## Canis lupus Na(+)/H(+) exchange regulatory cofactor NHE-RF (SLC9A3R1) [E2RGF3]

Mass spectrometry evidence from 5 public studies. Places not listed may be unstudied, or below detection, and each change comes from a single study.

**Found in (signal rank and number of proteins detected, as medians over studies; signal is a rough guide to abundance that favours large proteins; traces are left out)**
• mammary tumor [no. 350 of 2000 (1 study)]
• MDCK cells (Canis lupus familiaris with Influenza A virus) [no. 290 of 1300 (1 study)]
• SI-6 cells (Canis lupus familiaris with Influenza A virus) [no. 360 of 1300 (1 study)]

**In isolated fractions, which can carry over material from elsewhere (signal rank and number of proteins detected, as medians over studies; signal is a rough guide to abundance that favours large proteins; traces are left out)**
• ileum, mucus [no. 170 of 3100 (1 study)]
• duodenum, mucus [no. 210 of 3300 (1 study)]
• jejunum, mucus [no. 230 of 3500 (1 study)]
• proximal colon, mucus [no. 260 of 3200 (1 study)]
• distal colon, mucus [no. 280 of 3600 (1 study)]
• cecum, mucus [no. 360 of 2700 (1 study)]
• cerebrospinal fluid, extracellular vesicles [no. 260 of 1300 (1 study)]

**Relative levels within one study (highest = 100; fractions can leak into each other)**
• ileum mucus 100, duodenum mucus 85, jejunum mucus 65, proximal colon mucus 61, down to stomach mucus 5

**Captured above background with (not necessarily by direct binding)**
• Pals1-APEX2-EGFP with H2O2 (0 min) vs no-peroxide control, in streptavidin pull-downs of APEX2 proximity-labelled proteins from MDCK-II cells: 13x (n=3)
• Pals1-APEX2-EGFP (0 min) vs NES-APEX2 control, in streptavidin pull-downs of APEX2 proximity-labelled proteins from MDCK-II cells: 4.5x (n=4)

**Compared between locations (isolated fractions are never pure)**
• SEC fraction 3 (EV-enriched) vs intact CSF, in pooled cerebrospinal fluid from dogs: 35x higher (n=3)
• SEC fraction 3 vs SEC fraction 4, in pooled cerebrospinal fluid from dogs: 6.4x higher (n=3)
• SEC fraction 3 vs SEC fraction 5, in pooled cerebrospinal fluid from dogs: 57x higher (n=3)
• duodenum vs stomach, in gastrointestinal mucus from dogs: 19x higher (n=2)